== CHLRE_03g164300v5 (Uncharacterized protein), Chlamydomonas reinhardtii ==

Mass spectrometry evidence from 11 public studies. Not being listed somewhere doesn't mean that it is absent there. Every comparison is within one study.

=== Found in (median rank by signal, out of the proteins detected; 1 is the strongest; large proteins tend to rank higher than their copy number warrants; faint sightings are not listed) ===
• cultured cells  rank 1200 of 2900 (10 studies, middle half 1100 to 1400)

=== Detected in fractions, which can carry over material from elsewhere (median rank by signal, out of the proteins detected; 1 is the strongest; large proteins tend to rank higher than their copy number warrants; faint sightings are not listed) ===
• thylakoids, BN-PAGE gel region  rank 54 of 820 (1 study)

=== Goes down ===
• high light for 24 h vs normal light [Chlamydomonas reinhardtii cells grown photoautotrophically in TP medium (strains CC-124, CC-125 and CC-4375 IFT46::YFP)]: 1.9x (n=12)